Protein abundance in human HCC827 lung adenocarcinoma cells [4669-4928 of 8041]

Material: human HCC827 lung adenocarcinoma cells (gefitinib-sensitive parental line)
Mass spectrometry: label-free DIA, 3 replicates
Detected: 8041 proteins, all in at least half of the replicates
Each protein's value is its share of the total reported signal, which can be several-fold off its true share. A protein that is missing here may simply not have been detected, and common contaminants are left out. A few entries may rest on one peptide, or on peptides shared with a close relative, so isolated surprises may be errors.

4669. COPS7A – COP9 signalosome complex subunit 7a	25 ppm
4670. SLC30A9 – Proton-coupled zinc antiporter SLC30A9, mitochondrial	25 ppm
4671. CEP350 – Centrosome-associated protein 350	25 ppm
4672. EHBP1 – EH domain-binding protein 1	25 ppm
4673. PFKFB3 – 6-phosphofructo-2-kinase/fructose-2,6-bisphosphatase 3	25 ppm
4674. MRPL14 – Large ribosomal subunit protein uL14m	25 ppm
4675. COQ8B – Atypical kinase COQ8B, mitochondrial	25 ppm
4676. UAP1L1 – UDP-N-acetylhexosamine pyrophosphorylase-like protein 1	25 ppm
4677. MIOS – GATOR2 complex protein MIOS	25 ppm
4678. MMAA – Methylmalonic aciduria type A protein, mitochondrial	25 ppm
4679. SPOP – Speckle-type POZ protein	25 ppm
4680. UBE3A – Ubiquitin-protein ligase E3A	25 ppm
4681. UBR3 – E3 ubiquitin-protein ligase UBR3	25 ppm
4682. NFATC2 – Nuclear factor of activated T-cells, cytoplasmic 2	25 ppm
4683. TASP1 – Threonine aspartase 1	25 ppm
4684. SELENOO – Protein adenylyltransferase SelO, mitochondrial	25 ppm
4685. MRPL28 – Large ribosomal subunit protein bL28m	25 ppm
4686. DUS1L – tRNA-dihydrouridine(16/17) synthase [NAD(P)(+)]-like	25 ppm
4687. URGCP – Up-regulator of cell proliferation	25 ppm
4688. TAF6L – TAF6-like RNA polymerase II p300/CBP-associated factor-associated factor 65 kDa subunit 6L	25 ppm
4689. HDHD3 – Haloacid dehalogenase-like hydrolase domain-containing protein 3	25 ppm
4690. EXOC4 – Exocyst complex component 4	25 ppm
4691. MRPS6 – Small ribosomal subunit protein bS6m	25 ppm
4692. TUBB2A – Tubulin beta-2A chain	25 ppm
4693. CBFB – Core-binding factor subunit beta	25 ppm
4694. MRPS30 – Large ribosomal subunit protein mL65	25 ppm
4695. RPTOR – Regulatory-associated protein of mTOR	25 ppm
4696. VAMP3 – Vesicle-associated membrane protein 3	25 ppm
4697. CCDC137 – Coiled-coil domain-containing protein 137	25 ppm
4698. ITGB4 – Integrin beta-4	25 ppm
4699. TMLHE – Trimethyllysine dioxygenase, mitochondrial	25 ppm
4700. PAN3 – PAN2-PAN3 deadenylation complex subunit PAN3	25 ppm
4701. TMEM87A – Transmembrane protein 87A	25 ppm
4702. PUDP – Pseudouridine-5'-phosphatase	25 ppm
4703. PLCD3 – 1-phosphatidylinositol 4,5-bisphosphate phosphodiesterase delta-3	25 ppm, detected in 2 of 3
4704. NAGLU – Alpha-N-acetylglucosaminidase	25 ppm
4705. PACS2 – Phosphofurin acidic cluster sorting protein 2	25 ppm
4706. MACO1 – Macoilin	25 ppm
4707. PHF2 – Lysine-specific demethylase PHF2	25 ppm
4708. POGK – Pogo transposable element with KRAB domain	25 ppm
4709. CCNYL1 – Cyclin-Y-like protein 1	25 ppm
4710. RGPD5 – RANBP2-like and GRIP domain-containing protein 5/6	25 ppm
4711. MFSD6 – Major facilitator superfamily domain-containing protein 6	25 ppm
4712. C12orf57 – Protein C10	25 ppm
4713. SAA2 – Serum amyloid A-2 protein	25 ppm, detected in 2 of 3
4714. BDH2 – Dehydrogenase/reductase SDR family member 6	25 ppm
4715. TYK2 – Non-receptor tyrosine-protein kinase TYK2	25 ppm
4716. ZFAND5 – AN1-type zinc finger protein 5	25 ppm
4717. RANBP6 – Ran-binding protein 6	25 ppm
4718. PLEKHA7 – Pleckstrin homology domain-containing family A member 7	25 ppm
4719. PLD3 – 5'-3' exonuclease PLD3	25 ppm
4720. TATDN3 – Deoxyribonuclease TATDN3	25 ppm
4721. PCBD2 – Pterin-4-alpha-carbinolamine dehydratase 2	25 ppm
4722. MIER1 – Mesoderm induction early response protein 1	25 ppm
4723. SMG7 – Nonsense-mediated mRNA decay factor SMG7	25 ppm
4724. CMAS – N-acylneuraminate cytidylyltransferase	25 ppm
4725. NBN – Nibrin	25 ppm
4726. GALNT5 – Polypeptide N-acetylgalactosaminyltransferase 5	25 ppm
4727. ZNF292 – Zinc finger protein 292	25 ppm
4728. PEX3 – Peroxisomal biogenesis factor 3	25 ppm
4729. WARS2 – Tryptophan--tRNA ligase, mitochondrial	25 ppm
4730. NUP58 – Nucleoporin p58/p45	25 ppm
4731. ALKBH1 – Nucleic acid dioxygenase ALKBH1	25 ppm
4732. SLC39A14 – Metal cation symporter ZIP14	25 ppm
4733. CNTNAP1 – Contactin-associated protein 1	25 ppm
4734. ARID1B – AT-rich interactive domain-containing protein 1B	25 ppm
4735. SH2D3A – SH2 domain-containing protein 3A	25 ppm
4736. ENTR1 – Endosome-associated-trafficking regulator 1	25 ppm
4737. TRAPPC8 – Trafficking protein particle complex subunit 8	25 ppm
4738. PIN4 – Peptidyl-prolyl cis-trans isomerase NIMA-interacting 4	25 ppm
4739. EP300 – Histone acetyltransferase p300	25 ppm
4740. DAAM1 – Disheveled-associated activator of morphogenesis 1	25 ppm
4741. PEF1 – Peflin	25 ppm
4742. ARHGEF16 – Rho guanine nucleotide exchange factor 16	25 ppm
4743. EIF2B2 – Translation initiation factor eIF2B subunit beta	25 ppm
4744. NEDD1 – Protein NEDD1	25 ppm
4745. BRCA1 – Breast cancer type 1 susceptibility protein	25 ppm
4746. KAT8 – Histone acetyltransferase KAT8	24 ppm
4747. GMIP – GEM-interacting protein	24 ppm
4748. ELP4 – Elongator complex protein 4	24 ppm
4749. SMARCE1 – SWI/SNF-related matrix-associated actin-dependent regulator of chromatin subfamily E member 1	24 ppm
4750. NUCB2 – Nucleobindin-2	24 ppm
4751. POLR2G – DNA-directed RNA polymerase II subunit RPB7	24 ppm
4752. RBM34 – RNA-binding protein 34	24 ppm
4753. HSPB8 – Heat shock protein beta-8	24 ppm
4754. TMEM230 – Transmembrane protein 230	24 ppm
4755. CLTCL1 – Clathrin heavy chain 2	24 ppm
4756. DUSP12 – Dual specificity protein phosphatase 12	24 ppm
4757. MALSU1 – Mitochondrial assembly of ribosomal large subunit protein 1	24 ppm
4758. PARS2 – Probable proline--tRNA ligase, mitochondrial	24 ppm
4759. DCP1A – mRNA-decapping enzyme 1A	24 ppm
4760. GAN – Gigaxonin	24 ppm
4761. GALE – UDP-glucose 4-epimerase	24 ppm
4762. COMMD4 – COMM domain-containing protein 4	24 ppm
4763. PPWD1 – Peptidylprolyl isomerase domain and WD repeat-containing protein 1	24 ppm
4764. GLRX – Glutaredoxin-1	24 ppm
4765. GNAQ – Guanine nucleotide-binding protein G(q) subunit alpha	24 ppm
4766. DHTKD1 – 2-oxoadipate dehydrogenase complex component E1	24 ppm
4767. CYP20A1 – Cytochrome P450 20A1	24 ppm
4768. MAEA – E3 ubiquitin-protein transferase MAEA	24 ppm
4769. MAP3K20 – Mitogen-activated protein kinase kinase kinase 20	24 ppm
4770. NOL12 – Nucleolar protein 12	24 ppm
4771. IQSEC2 – IQ motif and SEC7 domain-containing protein 2	24 ppm
4772. ZYG11B – Protein zyg-11 homolog B	24 ppm
4773. LIMS1 – LIM and senescent cell antigen-like-containing domain protein 1	24 ppm
4774. DNAAF10 – Dynein axonemal assembly factor 10	24 ppm
4775. CEP44 – Centrosomal protein of 44 kDa	24 ppm
4776. AHR – Aryl hydrocarbon receptor	24 ppm
4777. RNASEH2A – Ribonuclease H2 subunit A	24 ppm
4778. APC – Adenomatous polyposis coli protein	24 ppm
4779. CNOT10 – CCR4-NOT transcription complex subunit 10	24 ppm
4780. PHC3 – Polyhomeotic-like protein 3	24 ppm
4781. IMP3 – U3 small nucleolar ribonucleoprotein protein IMP3	24 ppm
4782. CCNT1 – Cyclin-T1	24 ppm
4783. RABGAP1L – Rab GTPase-activating protein 1-like	24 ppm
4784. GMEB1 – Glucocorticoid modulatory element-binding protein 1	24 ppm
4785. PPP1R37 – Protein phosphatase 1 regulatory subunit 37	24 ppm
4786. METTL15 – 12S rRNA N(4)-cytidine methyltransferase METTL15	24 ppm
4787. UXS1 – UDP-glucuronic acid decarboxylase 1	24 ppm
4788. BRD9 – Bromodomain-containing protein 9	24 ppm
4789. STX12 – Syntaxin-12	24 ppm
4790. MTMR9 – Myotubularin-related protein 9	24 ppm, detected in 2 of 3
4791. C4A – Complement C4-A	24 ppm
4792. SYNE3 – Nesprin-3	24 ppm
4793. ARMH3 – Armadillo-like helical domain-containing protein 3	24 ppm
4794. RBFA – Putative ribosome-binding factor A, mitochondrial	24 ppm
4795. FLYWCH2 – FLYWCH family member 2	24 ppm
4796. IER3IP1 – Immediate early response 3-interacting protein 1	24 ppm
4797. DIPK2A – Divergent protein kinase domain 2A	24 ppm
4798. SLC5A6 – Sodium-dependent multivitamin transporter	24 ppm
4799. TCAF1 – TRPM8 channel-associated factor 1	24 ppm
4800. CDK2 – Cyclin-dependent kinase 2	24 ppm
4801. NFKBIB – NF-kappa-B inhibitor beta	24 ppm
4802. TLK1 – Serine/threonine-protein kinase tousled-like 1	24 ppm
4803. GRHL2 – Grainyhead-like protein 2 homolog	24 ppm
4804. ARSL – Arylsulfatase L	24 ppm
4805. GEMIN2 – Gem-associated protein 2	24 ppm
4806. IVL – Involucrin	24 ppm
4807. TMEM30A – Cell cycle control protein 50A	24 ppm
4808. AKR1B10 – Aldo-keto reductase family 1 member B10	24 ppm
4809. MAN2B1 – Lysosomal alpha-mannosidase	24 ppm
4810. PURA – Transcriptional activator protein Pur-alpha	24 ppm
4811. CDIPT – CDP-diacylglycerol--inositol 3-phosphatidyltransferase	24 ppm
4812. RAPGEF1 – Rap guanine nucleotide exchange factor 1	24 ppm
4813. ENTPD5 – Nucleoside diphosphate phosphatase ENTPD5	24 ppm
4814. TJP3 – Tight junction protein ZO-3	24 ppm
4815. RNASEH2C – Ribonuclease H2 subunit C	24 ppm
4816. C14orf119 – Uncharacterized protein C14orf119	24 ppm
4817. FBXL12 – F-box/LRR-repeat protein 12	24 ppm
4818. BPGM – Bisphosphoglycerate mutase	24 ppm
4819. GEMIN8 – Gem-associated protein 8	24 ppm
4820. LMCD1 – LIM and cysteine-rich domains protein 1	24 ppm
4821. NDUFB3 – NADH dehydrogenase [ubiquinone] 1 beta subcomplex subunit 3	24 ppm
4822. ZFPL1 – Zinc finger protein-like 1	24 ppm
4823. UCK2 – Uridine-cytidine kinase 2	24 ppm
4824. FPGT – Fucose-1-phosphate guanylyltransferase	24 ppm
4825. WIPF2 – WAS/WASL-interacting protein family member 2	24 ppm
4826. MED27 – Mediator of RNA polymerase II transcription subunit 27	24 ppm
4827. ACADS – Short-chain specific acyl-CoA dehydrogenase, mitochondrial	24 ppm
4828. HSP90B2P – Putative endoplasmin-like protein	24 ppm
4829. LCLAT1 – Lysocardiolipin acyltransferase 1	24 ppm
4830. RBSN – Rabenosyn-5	24 ppm
4831. PRUNE1 – Exopolyphosphatase PRUNE1	24 ppm
4832. GOLT1B – Vesicle transport protein GOT1B	24 ppm
4833. MAX – Protein max	24 ppm
4834. POGLUT1 – Protein O-glucosyltransferase 1	24 ppm
4835. ALG1 – Chitobiosyldiphosphodolichol beta-mannosyltransferase	24 ppm
4836. VPS39 – Vam6/Vps39-like protein	24 ppm
4837. POGLUT3 – Protein O-glucosyltransferase 3	24 ppm
4838. ZWILCH – Protein zwilch homolog	24 ppm
4839. EGLN1 – Egl nine homolog 1	24 ppm
4840. TERF2 – Telomeric repeat-binding factor 2	24 ppm
4841. TCF7L2 – Transcription factor 7-like 2	23 ppm
4842. MFF – Mitochondrial fission factor	23 ppm
4843. HDDC3 – Guanosine-3',5'-bis(diphosphate) 3'-pyrophosphohydrolase MESH1	23 ppm
4844. GTPBP8 – GTP-binding protein 8	23 ppm
4845. SCAF4 – SR-related and CTD-associated factor 4	23 ppm
4846. MTERF1 – Transcription termination factor 1, mitochondrial	23 ppm
4847. RELA – Transcription factor p65	23 ppm
4848. OPA3 – Optic atrophy 3 protein	23 ppm
4849. RBBP6 – E3 ubiquitin-protein ligase RBBP6	23 ppm
4850. MED18 – Mediator of RNA polymerase II transcription subunit 18	23 ppm
4851. SHB – SH2 domain-containing adapter protein B	23 ppm
4852. SAP30 – Histone deacetylase complex subunit SAP30	23 ppm
4853. IFI30 – Gamma-interferon-inducible lysosomal thiol reductase	23 ppm
4854. RAB13 – Ras-related protein Rab-13	23 ppm
4855. RTN4IP1 – NAD(P)H oxidoreductase RTN4IP1, mitochondrial	23 ppm
4856. ATPAF2 – ATP synthase mitochondrial F1 complex assembly factor 2	23 ppm
4857. KLC2 – Kinesin light chain 2	23 ppm
4858. TAMM41 – Phosphatidate cytidylyltransferase, mitochondrial	23 ppm
4859. DCAKD – Dephospho-CoA kinase domain-containing protein	23 ppm
4860. ANKRD52 – Serine/threonine-protein phosphatase 6 regulatory ankyrin repeat subunit C	23 ppm
4861. LPCAT4 – Lysophospholipid acyltransferase LPCAT4	23 ppm
4862. FLAD1 – FAD synthase	23 ppm
4863. VEZF1 – Vascular endothelial zinc finger 1	23 ppm
4864. STARD13 – StAR-related lipid transfer protein 13	23 ppm
4865. FBLN1 – Fibulin-1	23 ppm
4866. CEP97 – Centrosomal protein of 97 kDa	23 ppm
4867. HSP90AA4P – Putative heat shock protein HSP 90-alpha A4	23 ppm
4868. MBOAT7 – Membrane-bound acylglycerophosphatidylinositol O-acyltransferase MBOAT7	23 ppm
4869. RBM15B – Putative RNA-binding protein 15B	23 ppm
4870. DCTN6 – Dynactin subunit 6	23 ppm
4871. GALNT12 – Polypeptide N-acetylgalactosaminyltransferase 12	23 ppm
4872. PEDS1 – Plasmanylethanolamine desaturase 1	23 ppm
4873. CTU1 – Cytoplasmic tRNA 2-thiolation protein 1	23 ppm
4874. TMEM192 – Transmembrane protein 192	23 ppm
4875. FAM120C – Constitutive coactivator of PPAR-gamma-like protein 2	23 ppm
4876. SIVA1 – Apoptosis regulatory protein Siva	23 ppm
4877. TIMM8B – Mitochondrial import inner membrane translocase subunit Tim8 B	23 ppm
4878. NOL7 – U3 small nucleolar RNA-associated protein NOL7	23 ppm
4879. DIS3L2 – DIS3-like exonuclease 2	23 ppm
4880. LPIN3 – Phosphatidate phosphatase LPIN3	23 ppm
4881. CASP2 – Caspase-2	23 ppm
4882. KLHL12 – Kelch-like protein 12	23 ppm
4883. TTF1 – Transcription termination factor 1	23 ppm
4884. NDUFB1 – NADH dehydrogenase [ubiquinone] 1 beta subcomplex subunit 1	23 ppm
4885. MREG – Melanoregulin	23 ppm
4886. ALKBH4 – Alpha-ketoglutarate-dependent dioxygenase alkB homolog 4	23 ppm
4887. AAMDC – Mth938 domain-containing protein	23 ppm
4888. INSR – Insulin receptor	23 ppm
4889. SENP3 – Sentrin-specific protease 3	23 ppm
4890. MED12 – Mediator of RNA polymerase II transcription subunit 12	23 ppm
4891. MAPKAPK3 – MAP kinase-activated protein kinase 3	23 ppm
4892. DEF8 – Differentially expressed in FDCP 8 homolog	23 ppm
4893. MTFR1 – Mitochondrial fission regulator 1	23 ppm
4894. FASTKD3 – FAST kinase domain-containing protein 3, mitochondrial	23 ppm
4895. NUDT3 – Diphosphoinositol polyphosphate phosphohydrolase 1	23 ppm
4896. ARHGEF10 – Rho guanine nucleotide exchange factor 10	23 ppm
4897. HPS6 – BLOC-2 complex member HPS6	23 ppm
4898. TMEM186 – Transmembrane protein 186	23 ppm
4899. TRIP4 – Activating signal cointegrator 1	23 ppm
4900. SPG21 – Maspardin	23 ppm
4901. CEP78 – Centrosomal protein of 78 kDa	23 ppm
4902. CREBBP – CREB-binding protein	23 ppm
4903. CRTAP – Cartilage-associated protein	23 ppm
4904. ABCC4 – ATP-binding cassette sub-family C member 4	23 ppm
4905. MRM3 – rRNA methyltransferase 3, mitochondrial	23 ppm
4906. PRIM2 – DNA primase large subunit	23 ppm
4907. SMYD5 – Protein-lysine N-trimethyltransferase SMYD5	23 ppm
4908. PRKACA – cAMP-dependent protein kinase catalytic subunit alpha	23 ppm
4909. ARHGAP27 – Rho GTPase-activating protein 27	23 ppm
4910. SZRD1 – SUZ RNA-binding domain-containing	23 ppm
4911. PPP2R5C – Serine/threonine-protein phosphatase 2A 56 kDa regulatory subunit gamma isoform	23 ppm
4912. RBCK1 – RanBP-type and C3HC4-type zinc finger-containing protein 1	23 ppm
4913. RBM17 – Splicing factor 45	23 ppm
4914. MPP7 – MAGUK p55 subfamily member 7	23 ppm
4915. PAXBP1 – PAX3- and PAX7-binding protein 1	23 ppm
4916. WDR20 – WD repeat-containing protein 20	23 ppm
4917. EEF1AKMT1 – EEF1A lysine methyltransferase 1	23 ppm
4918. FTH1 – Ferritin heavy chain	23 ppm
4919. MSMO1 – Methylsterol monooxygenase 1	23 ppm
4920. MED24 – Mediator of RNA polymerase II transcription subunit 24	23 ppm
4921. ITGA1 – Integrin alpha-1	23 ppm
4922. PRIM1 – DNA primase small subunit	23 ppm
4923. HSBP1 – Heat shock factor-binding protein 1	23 ppm
4924. ZNF106 – Zinc finger protein 106	23 ppm
4925. ZFYVE26 – Zinc finger FYVE domain-containing protein 26	23 ppm
4926. POLE4 – DNA polymerase epsilon subunit 4	23 ppm
4927. ZNF552 – Zinc finger protein 552	22 ppm
4928. PARD6B – Partitioning defective 6 homolog beta	22 ppm